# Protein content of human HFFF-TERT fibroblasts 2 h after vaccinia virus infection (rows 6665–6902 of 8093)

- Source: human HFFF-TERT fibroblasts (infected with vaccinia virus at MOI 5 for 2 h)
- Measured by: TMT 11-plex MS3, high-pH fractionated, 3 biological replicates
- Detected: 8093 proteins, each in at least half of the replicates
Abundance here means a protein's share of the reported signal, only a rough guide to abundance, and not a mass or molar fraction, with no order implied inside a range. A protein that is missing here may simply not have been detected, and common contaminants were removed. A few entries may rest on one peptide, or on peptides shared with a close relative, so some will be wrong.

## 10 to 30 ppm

| gene name | protein | organism |
| --- | --- | --- |
| ACTR6 | Actin-related protein 6 | Homo sapiens |
| ADAMTS4 | A disintegrin and metalloproteinase with thrombospondin motifs 4 | Homo sapiens |
| ALG13 | UDP-N-acetylglucosamine transferase subunit ALG13 | Homo sapiens |
| AMIGO2 | Amphoterin-induced protein 2 | Homo sapiens |
| AMOT | Angiomotin | Homo sapiens |
| AP1S1 | AP-1 complex subunit sigma-1A | Homo sapiens |
| AP4S1 | AP-4 complex subunit sigma-1 | Homo sapiens |
| APOBEC3C | DNA dC->dU-editing enzyme APOBEC-3C | Homo sapiens |
| ARHGAP11A | Rho GTPase-activating protein 11A | Homo sapiens |
| ARL8A | ADP-ribosylation factor-like protein 8A | Homo sapiens |
| ARRDC1 | Arrestin domain-containing protein 1 | Homo sapiens |
| ARSJ | Arylsulfatase J | Homo sapiens |
| ATP11A | Phospholipid-transporting ATPase IH | Homo sapiens |
| ATXN7L3 | Ataxin-7-like protein 3 | Homo sapiens |
| AXIN1 | Axin-1 | Homo sapiens |
| AZI2 | 5-azacytidine-induced protein 2 | Homo sapiens |
| B4GALT1 | Beta-1,4-galactosyltransferase 1 | Homo sapiens |
| B4GAT1 | Beta-1,4-glucuronyltransferase 1 | Homo sapiens |
| BBS1 | BBSome complex member BBS1 | Homo sapiens |
| BCL2L1 | Bcl-2-like protein 1 | Homo sapiens |
| C15orf40 | UPF0235 protein C15orf40 | Homo sapiens |
| C6orf47 | Uncharacterized protein C6orf47 | Homo sapiens |
| CBX4 | E3 SUMO-protein ligase CBX4 | Homo sapiens |
| CCDC127 | Coiled-coil domain-containing protein 127 | Homo sapiens |
| CCDC61 | Centrosomal protein CCDC61 | Homo sapiens |
| CCDC8 | Coiled-coil domain-containing protein 8 | Homo sapiens |
| CCDC85B | Coiled-coil domain-containing protein 85B | Homo sapiens |
| CDKL5 | Cyclin-dependent kinase-like 5 | Homo sapiens |
| CEBPD | CCAAT/enhancer-binding protein delta | Homo sapiens |
| CENPI | Centromere protein I | Homo sapiens |
| CENPK | Centromere protein K | Homo sapiens |
| CLN8 | Protein CLN8 | Homo sapiens |
| COA5 | Cytochrome c oxidase assembly factor 5 | Homo sapiens |
| COQ7 | NADPH-dependent 3-demethoxyubiquinone 3-hydroxylase, mitochondrial | Homo sapiens |
| COQ9 | Ubiquinone biosynthesis protein COQ9, mitochondrial | Homo sapiens |
| CTDSP1 | Carboxy-terminal domain RNA polymerase II polypeptide A small phosphatase 1 | Homo sapiens |
| DAD1 | Dolichyl-diphosphooligosaccharide--protein glycosyltransferase subunit DAD1 | Homo sapiens |
| DGKE | Diacylglycerol kinase epsilon | Homo sapiens |
| DHRS11 | Dehydrogenase/reductase SDR family member 11 | Homo sapiens |
| DHX34 | Probable ATP-dependent RNA helicase DHX34 | Homo sapiens |
| DMAC2 | Distal membrane-arm assembly complex protein 2 | Homo sapiens |
| DPH7 | Diphthine methyltransferase | Homo sapiens |
| DROSHA | Ribonuclease 3 | Homo sapiens |
| DSTYK | Dual serine/threonine and tyrosine protein kinase | Homo sapiens |
| DUSP11 | RNA/RNP complex-1-interacting phosphatase | Homo sapiens |
| DYNC2I2 | Cytoplasmic dynein 2 intermediate chain 2 | Homo sapiens |
| E2F3 | Transcription factor E2F3 | Homo sapiens |
| EMC6 | ER membrane protein complex subunit 6 | Homo sapiens |
| ETNK1 | Ethanolamine kinase 1 | Homo sapiens |
| FABP4 | Fatty acid-binding protein, adipocyte | Homo sapiens |
| FAM193A | Protein FAM193A | Homo sapiens |
| FAM210A | Protein FAM210A | Homo sapiens |
| FARS2 | Phenylalanine--tRNA ligase, mitochondrial | Homo sapiens |
| FBXO3 | F-box only protein 3 | Homo sapiens |
| FBXO42 | F-box only protein 42 | Homo sapiens |
| FBXO5 | F-box only protein 5 | Homo sapiens |
| FBXO7 | F-box only protein 7 | Homo sapiens |
| FPGS | Folylpolyglutamate synthase, mitochondrial | Homo sapiens |
| FPGT | Fucose-1-phosphate guanylyltransferase | Homo sapiens |
| FSTL3 | Follistatin-related protein 3 | Homo sapiens |
| FYB1 | FYN-binding protein 1 | Homo sapiens |
| GAS7 | Growth arrest-specific protein 7 | Homo sapiens |
| GCAT | 2-amino-3-ketobutyrate coenzyme A ligase, mitochondrial | Homo sapiens |
| GDPGP1 | GDP-D-glucose phosphorylase 1 | Homo sapiens |
| GEMIN7 | Gem-associated protein 7 | Homo sapiens |
| GET1 | Guided entry of tail-anchored proteins factor 1 | Homo sapiens |
| GNPTG | N-acetylglucosamine-1-phosphotransferase subunit gamma | Homo sapiens |
| GPN1 | GPN-loop GTPase 1 | Homo sapiens |
| GPR89A | Golgi pH regulator A | Homo sapiens |
| GPRC5A | Retinoic acid-induced protein 3 | Homo sapiens |
| GSTT1 | Glutathione S-transferase theta-1 | Homo sapiens |
| GSTZ1 | Maleylacetoacetate isomerase | Homo sapiens |
| HAUS5 | HAUS augmin-like complex subunit 5 | Homo sapiens |
| HECA | Headcase protein homolog | Homo sapiens |
| HES1 | Transcription factor HES-1 | Homo sapiens |
| HJURP | Holliday junction recognition protein | Homo sapiens |
| HSCB | Iron-sulfur cluster co-chaperone protein HscB | Homo sapiens |
| HSD17B6 | 17-beta-hydroxysteroid dehydrogenase type 6 | Homo sapiens |
| HSD17B7 | 3-keto-steroid reductase/17-beta-hydroxysteroid dehydrogenase 7 | Homo sapiens |
| HSF2 | Heat shock factor protein 2 | Homo sapiens |
| HTRA2 | Serine protease HTRA2, mitochondrial | Homo sapiens |
| IFFO1 | Non-homologous end joining factor IFFO1 | Homo sapiens |
| IFIT2 | Interferon-induced protein with tetratricopeptide repeats 2 | Homo sapiens |
| IFT52 | Intraflagellar transport protein 52 homolog | Homo sapiens |
| INHBA | Inhibin beta A chain | Homo sapiens |
| IRAK2 | Interleukin-1 receptor-associated kinase-like 2 | Homo sapiens |
| IRS2 | Insulin receptor substrate 2 | Homo sapiens |
| ITGB1BP1 | Integrin beta-1-binding protein 1 | Homo sapiens |
| JADE3 | Protein Jade-3 | Homo sapiens |
| KANSL1 | KAT8 regulatory NSL complex subunit 1 | Homo sapiens |
| KAT14 | Cysteine-rich protein 2-binding protein | Homo sapiens |
| KAZN | Kazrin | Homo sapiens |
| KCTD20 | BTB/POZ domain-containing protein KCTD20 | Homo sapiens |
| KCTD21 | BTB/POZ domain-containing protein KCTD21 | Homo sapiens |
| KDM4A | Lysine-specific demethylase 4A | Homo sapiens |
| KDM5D | Lysine-specific demethylase 5D | Homo sapiens |
| KEAP1 | Kelch-like ECH-associated protein 1 | Homo sapiens |
| KIF18A | Kinesin-like protein KIF18A | Homo sapiens |
| KLF12 | Krueppel-like factor 12 | Homo sapiens |
| KMT2B | Histone-lysine N-methyltransferase 2B | Homo sapiens |
| LATS2 | Serine/threonine-protein kinase LATS2 | Homo sapiens |
| LDB1 | LIM domain-binding protein 1 | Homo sapiens |
| LGALSL | Galectin-related protein | Homo sapiens |
| LIN37 | Protein lin-37 homolog | Homo sapiens |
| LMO4 | LIM domain transcription factor LMO4 | Homo sapiens |
| LRRC45 | Leucine-rich repeat-containing protein 45 | Homo sapiens |
| LYRM2 | LYR motif-containing protein 2 | Homo sapiens |
| MAD2L1BP | MAD2L1-binding protein | Homo sapiens |
| MAP1LC3A | Microtubule-associated protein 1 light chain 3 alpha | Homo sapiens |
| MAPK12 | Mitogen-activated protein kinase 12 | Homo sapiens |
| MAPKAPK3 | MAP kinase-activated protein kinase 3 | Homo sapiens |
| MARK4 | MAP/microtubule affinity-regulating kinase 4 | Homo sapiens |
| MAX | Protein max | Homo sapiens |
| METTL15 | 12S rRNA N(4)-cytidine methyltransferase METTL15 | Homo sapiens |
| METTL25 | Probable methyltransferase-like protein 25 | Homo sapiens |
| MGAT5 | Alpha-1,6-mannosylglycoprotein 6-beta-N-acetylglucosaminyltransferase A | Homo sapiens |
| MIEF1 | Mitochondrial dynamics protein MIEF1 | Homo sapiens |
| MIGA1 | Mitoguardin 1 | Homo sapiens |
| MITF | Microphthalmia-associated transcription factor | Homo sapiens |
| MKX | Homeobox protein Mohawk | Homo sapiens |
| MLXIP | MLX-interacting protein | Homo sapiens |
| MT-ND1 | NADH-ubiquinone oxidoreductase chain 1 | Homo sapiens |
| MTURN | Maturin | Homo sapiens |
| MYO19 | Unconventional myosin-XIX | Homo sapiens |
| MZT1 | Mitotic-spindle organizing protein 1 | Homo sapiens |
| NADK | NAD kinase | Homo sapiens |
| NCOA2 | Nuclear receptor coactivator 2 | Homo sapiens |
| NDUFAF5 | Arginine-hydroxylase NDUFAF5, mitochondrial | Homo sapiens |
| NELL2 | Protein kinase C-binding protein NELL2 | Homo sapiens |
| NFATC1 | Nuclear factor of activated T-cells, cytoplasmic 1 | Homo sapiens |
| NLRP1 | NACHT, LRR and PYD domains-containing protein 1 | Homo sapiens |
| NPR2 | Atrial natriuretic peptide receptor 2 | Homo sapiens |
| NRM | Nurim | Homo sapiens |
| NUDT11 | Diphosphoinositol polyphosphate phosphohydrolase 3-beta | Homo sapiens |
| NUDT16 | U8 snoRNA-decapping enzyme | Homo sapiens |
| NUDT2 | Bis(5'-nucleosyl)-tetraphosphatase [asymmetrical] | Homo sapiens |
| NXT1 | NTF2-related export protein 1 | Homo sapiens |
| PACS2 | Phosphofurin acidic cluster sorting protein 2 | Homo sapiens |
| PAFAH2 | Platelet-activating factor acetylhydrolase 2, cytoplasmic | Homo sapiens |
| PANK2 | Pantothenate kinase 2, mitochondrial | Homo sapiens |
| PANK3 | Pantothenate kinase 3 | Homo sapiens |
| PCYOX1L | Prenylcysteine oxidase 1-like | Homo sapiens |
| PDCD1LG2 | Programmed cell death 1 ligand 2 | Homo sapiens |
| PDCD7 | Programmed cell death protein 7 | Homo sapiens |
| PEG10 | Retrotransposon-derived protein PEG10 | Homo sapiens |
| PIAS4 | E3 SUMO-protein ligase PIAS4 | Homo sapiens |
| PIGN | GPI ethanolamine phosphate transferase 1 | Homo sapiens |
| PIK3CB | Phosphatidylinositol 4,5-bisphosphate 3-kinase catalytic subunit beta isoform | Homo sapiens |
| PLA2G12A | Group XIIA secretory phospholipase A2 | Homo sapiens |
| PNMA1 | Paraneoplastic antigen Ma1 | Homo sapiens |
| POLG | DNA polymerase subunit gamma-1 | Homo sapiens |
| POM121C | Nuclear envelope pore membrane protein POM 121C | Homo sapiens |
| PRKD3 | Serine/threonine-protein kinase D3 | Homo sapiens |
| PSEN1 | Presenilin-1 | Homo sapiens |
| PSRC1 | Proline/serine-rich coiled-coil protein 1 | Homo sapiens |
| PTPRA | Receptor-type tyrosine-protein phosphatase alpha | Homo sapiens |
| QPCTL | Glutaminyl-peptide cyclotransferase-like protein | Homo sapiens |
| R3HDM2 | R3H domain-containing protein 2 | Homo sapiens |
| RAB28 | Ras-related protein Rab-28 | Homo sapiens |
| RAB5IF | GEL complex subunit OPTI | Homo sapiens |
| RAC2 | Ras-related C3 botulinum toxin substrate 2 | Homo sapiens |
| RAD1 | Cell cycle checkpoint protein RAD1 | Homo sapiens |
| RALGAPA2 | Ral GTPase-activating protein subunit alpha-2 | Homo sapiens |
| RBFA | Putative ribosome-binding factor A, mitochondrial | Homo sapiens |
| RBKS | Ribokinase | Homo sapiens |
| RBL2 | Retinoblastoma-like protein 2 | Homo sapiens |
| RBX1 | E3 ubiquitin-protein ligase RBX1 | Homo sapiens |
| RHOQ | Rho-related GTP-binding protein RhoQ | Homo sapiens |
| RILPL2 | RILP-like protein 2 | Homo sapiens |
| RIOX1 | Ribosomal oxygenase 1 | Homo sapiens |
| RIT1 | GTP-binding protein Rit1 | Homo sapiens |
| RNF41 | E3 ubiquitin-protein ligase NRDP1 | Homo sapiens |
| RPAIN | RPA-interacting protein | Homo sapiens |
| RPAP1 | RNA polymerase II-associated protein 1 | Homo sapiens |
| RPAP2 | Putative RNA polymerase II subunit B1 CTD phosphatase RPAP2 | Homo sapiens |
| RTN2 | Reticulon-2 | Homo sapiens |
| SASS6 | Spindle assembly abnormal protein 6 homolog | Homo sapiens |
| SCAI | Protein SCAI | Homo sapiens |
| SENP1 | Sentrin-specific protease 1 | Homo sapiens |
| SEPHS2 | Selenide, water dikinase 2 | Homo sapiens |
| SERGEF | Secretion-regulating guanine nucleotide exchange factor | Homo sapiens |
| SETD9 | SET domain-containing protein 9 | Homo sapiens |
| SGSM3 | Small G protein signaling modulator 3 | Homo sapiens |
| SH3BP2 | SH3 domain-binding protein 2 | Homo sapiens |
| SHC3 | SHC-transforming protein 3 | Homo sapiens |
| SHKBP1 | SH3KBP1-binding protein 1 | Homo sapiens |
| SIPA1L2 | Signal-induced proliferation-associated 1-like protein 2 | Homo sapiens |
| SIX4 | Homeobox protein SIX4 | Homo sapiens |
| SLBP | Histone RNA hairpin-binding protein | Homo sapiens |
| SLC16A2 | Monocarboxylate transporter 8 | Homo sapiens |
| SLC20A1 | Sodium-dependent phosphate transporter 1 | Homo sapiens |
| SLC25A40 | Mitochondrial glutathione transporter SLC25A40 | Homo sapiens |
| SLC26A2 | Sulfate transporter | Homo sapiens |
| SLC9A6 | Sodium/hydrogen exchanger 6 | Homo sapiens |
| SLC9A7 | Sodium/hydrogen exchanger 7 | Homo sapiens |
| SMYD4 | Protein-lysine N-methyltransferase SMYD4 | Homo sapiens |
| SNCA | Alpha-synuclein | Homo sapiens |
| SNRK | SNF-related serine/threonine-protein kinase | Homo sapiens |
| SNX21 | Sorting nexin-21 | Homo sapiens |
| SNX25 | Sorting nexin-25 | Homo sapiens |
| ST3GAL4 | CMP-N-acetylneuraminate-beta-galactosamide-alpha-2,3-sialyltransferase 4 | Homo sapiens |
| STARD5 | StAR-related lipid transfer protein 5 | Homo sapiens |
| STXBP2 | Syntaxin-binding protein 2 | Homo sapiens |
| SYDE2 | Rho GTPase-activating protein SYDE2 | Homo sapiens |
| TAPBPL | Tapasin-related protein | Homo sapiens |
| TGFBR2 | TGF-beta receptor type-2 | Homo sapiens |
| TIMM10B | Mitochondrial import inner membrane translocase subunit Tim10 B | Homo sapiens |
| TINF2 | TERF1-interacting nuclear factor 2 | Homo sapiens |
| TMCO4 | Transmembrane and coiled-coil domain-containing protein 4 | Homo sapiens |
| TMEM248 | Transmembrane protein 248 | Homo sapiens |
| TMEM50A | Transmembrane protein 50A | Homo sapiens |
| TMEM51 | Transmembrane protein 51 | Homo sapiens |
| TMEM62 | Transmembrane protein 62 | Homo sapiens |
| TMT1A | Thiol S-methyltransferase TMT1A | Homo sapiens |
| TNFAIP8L3 | Tumor necrosis factor alpha-induced protein 8-like protein 3 | Homo sapiens |
| TNNI3K | Serine/threonine-protein kinase TNNI3K | Homo sapiens |
| TPRN | Taperin | Homo sapiens |
| TRABD | TraB domain-containing protein | Homo sapiens |
| TRAPPC14 | Trafficking protein particle complex subunit 14 | Homo sapiens |
| TRIAP1 | TP53-regulated inhibitor of apoptosis 1 | Homo sapiens |
| TRMT61B | tRNA (adenine(58)-N(1))-methyltransferase, mitochondrial | Homo sapiens |
| TRPT1 | tRNA 2'-phosphotransferase 1 | Homo sapiens |
| TSPYL4 | Testis-specific Y-encoded-like protein 4 | Homo sapiens |
| TTC39B | Tetratricopeptide repeat protein 39B | Homo sapiens |
| TTC8 | Tetratricopeptide repeat protein 8 | Homo sapiens |
| TUBG1 | Tubulin gamma-1 chain | Homo sapiens |
| TXNDC15 | Thioredoxin domain-containing protein 15 | Homo sapiens |
| UBAP1 | Ubiquitin-associated protein 1 | Homo sapiens |
| UBE2R2 | Ubiquitin-conjugating enzyme E2 R2 | Homo sapiens |
| ULBP3 | UL16-binding protein 3 | Homo sapiens |
| VACWR178 | Protein A52 | Vaccinia virus |
| VKORC1 | Vitamin K epoxide reductase complex subunit 1 | Homo sapiens |
| VMA12 | Vacuolar ATPase assembly protein VMA12 | Homo sapiens |
| VPS37C | Vacuolar protein sorting-associated protein 37C | Homo sapiens |
| VRK3 | Serine/threonine-protein kinase VRK3 | Homo sapiens |
| WARS2 | Tryptophan--tRNA ligase, mitochondrial | Homo sapiens |
| WDR25 | WD repeat-containing protein 25 | Homo sapiens |
| XIRP1 | Xin actin-binding repeat-containing protein 1 | Homo sapiens |